**Proteome of Escherichia coli expressing an engineered type I polyketide synthase from its native, ATG-started coding sequence (1 to 306 of 1530)**

Type I polyketide synthases are very large multidomain enzymes that build polyketides step by step, and they are often hard to express in foreign bacterial hosts. This study compared codon variants of one engineered synthase across several bacterial hosts. These Escherichia coli cultures carried the non-optimized native gene sequence with an ATG start codon, and expression was induced before whole-cell proteins were extracted and digested.

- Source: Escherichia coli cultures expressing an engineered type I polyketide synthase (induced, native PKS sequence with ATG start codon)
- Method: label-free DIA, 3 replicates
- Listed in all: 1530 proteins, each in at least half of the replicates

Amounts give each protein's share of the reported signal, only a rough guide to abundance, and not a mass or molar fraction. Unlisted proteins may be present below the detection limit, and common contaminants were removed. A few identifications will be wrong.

Gene	Abundance (ppm)
tufA/tufB	68000
ompA	27000
ahpC	16000
gapA	14000
fusA	13000
groEL	12000
tig	11000
cysK	9200
atpA	8800
ompX	8600
icd	8500
rpoC	8300
mdh	8100
dnaK	7500
rpoB	7300
atpD	7200
rpsD	6000
rpsA	5900
rplI	5800
rpsC	5600
hupA	5600
eno	5600
rplE	5500
ppsA	5400
tsf	5300
rplB	4900
acnB	4700
clpB	4700
hemL	4600
rpsE	4600
rplA	4500
sucC	4400
rplF	4400
purA	4300
pflB	4300
gnd	4100
rpoA	4000
aceE	4000
lpdA	3900
aspC	3900
fabI	3800
asnS	3700
rplD	3700
talB	3600
adk	3500
gpmA	3500
ompF	3500
fkpA	3500
infB	3300
rpsJ	3300
fbaA	3300
alaS	3300
rpsG	3300
rplJ	3300
rplC	3200
pspA	3200
gltA	3200
glyS	3100
pgk	3100
glmS	3100
prs	3100
pnp	3000
rpsB	2900
hslU	2900
nrdA	2900
rplY	2900
aspS	2900
htpG	2900
rplK	2900
ftsH	2900
tktA	2800
hns	2800
rpsI	2700
hisG	2700
pta	2700
sucA	2600
sdhA	2600
iscS	2600
cspC	2600
tpx	2600
glpK	2600
pheT	2500
fabF	2500
rplN	2500
rplL	2500
rplS	2500
rpsM	2400
groES	2400
rplO	2400
frr	2400
rho	2300
proS	2300
dapD	2300
rpsK	2300
rpsH	2300
rplM	2300
accA	2300
rplU	2300
skp	2200
rplQ	2200
metG	2200
rpsF	2200
pyrG	2200
sucB	2200
dacC	2200
ahpF	2200
rplV	2100
ftsZ	2100
fabG	2100
glyA	2000
sucD	2000
serS	2000
pepN	2000
hisC	2000
thrS	1900
fabB	1900
nuoG	1900
serC	1900
recA	1900
lysS/lysU	1900
aceF	1900
sodB	1800
yqhD	1800
phoP	1800
pepD	1800
nusA	1800
hisB	1800
cysP	1700
uspA	1700
hupB	1700
usg	1700
pykA	1700
rpmB	1700
gltX	1700
hisD	1700
rplR	1700
trxB	1600
pepB	1600
ppc	1600
mreB	1600
bamA	1600
ettA	1600
rplP	1600
nuoC	1600
tyrS	1600
prlC	1500
degP	1500
sspA	1500
gstA	1500
crr	1500
fbp	1500
ydgA	1500
zwf	1500
argG	1500
hisS	1500
nadE	1500
rplX	1400
dps	1400
accD	1400
acrA	1400
sodA	1400
guaA	1400
valS	1400
tolB	1400
greA	1400
ileS	1300
ptsI	1300
ibpA	1300
pgm	1300
panC	1300
ygfZ	1300
deoB	1300
yfbU	1300
slyD	1300
bglA	1300
arnA	1300
ppiD	1300
deaD	1300
ndk	1300
ptsH	1300
leuS	1300
acpP	1200
hisF	1200
rplT	1200
secD	1200
asd	1200
rne	1200
gshB	1200
crp	1200
topA	1200
der	1200
metQ	1200
mlaC	1200
sdaA	1100
gyrA	1100
oppA	1100
rpsL	1100
bamC	1100
rpsR	1100
rpsQ	1100
adhE	1100
lrp	1100
gyrB	1100
tolC	1100
putA	1100
ilvC	1100
nrdB	1100
nusG	1100
rraA	1100
lepA	1100
tdh	1100
ilvD	1000
ppa	1000
accC	1000
minD	1000
hisJ	1000
metH	1000
glnH	1000
pheS	1000
atpG	1000
secA	1000
hisA	1000
typA	1000
upp	1000
miaB	1000
glnS	990
dacA	990
yeeZ	970
rpsS	950
argS	950
rapA	950
grxB	940
rpoD	940
nagA	930
surA	920
ychF	910
atpH	900
cydA	900
infC	890
rpmD	890
metK	880
ihfA	880
trxA	880
efeO	880
bamB	880
hldD	880
rpsP	880
arcA	870
ybiT	870
glnA	860
ispG	860
sdhB	850
acrB	850
luxS	840
guaB	840
carB	830
kdsA	830
cysI	830
ddlA	820
fklB	820
tpiA	810
ppiA	810
rpmC	810
kbl	810
yajC	810
clpA	800
pepA	800
lysU	800
hslO	790
rpsO	790
zapG	790
ghrA	780
asnA	770
rnb	770
ridA	770
eptC	760
trpS	760
clpP	760
mipA	750
fabH	740
pykF	740
mscS	740
asnB	740
speA	740
ppiB	740
uspG	730
ugd	730
proA	720
ilvE	720
nuoF	720
uvrA	710
gmhA	710
fabD	710
corA	710
rstA	710
yrdA	710
dapA	710
ackA	700
pgi	700
yajQ	700
deoD	690
hldE	690
talA/talB	680
glyQ	680
argH	680
pfkB	680

The most abundant proteins are those expected of actively growing E. coli: elongation factor Tu, ribosomal proteins, glycolytic and TCA-cycle enzymes such as GapA, enolase and malate dehydrogenase, and the outer membrane proteins OmpA and OmpX. The chaperones GroEL, trigger factor, DnaK and ClpB also rank high. Values are each protein's share of the total protein signal, not absolute amounts.